Rattus norvegicus Jak2 – Tyrosine-protein kinase JAK2

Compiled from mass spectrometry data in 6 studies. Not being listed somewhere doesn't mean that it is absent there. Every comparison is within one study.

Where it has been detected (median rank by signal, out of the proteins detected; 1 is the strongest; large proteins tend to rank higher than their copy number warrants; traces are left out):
• frontal cortex; rank 2800 of 6700 (1 study)
• bone marrow mesenchymal stromal cells; rank 3600 of 7300 (1 study)
• spinal cord; rank 3500 of 5700 (2 studies, 3200 to 3700)
• hippocampus; rank 5500 of 8900 (2 studies, 5400 to 5700)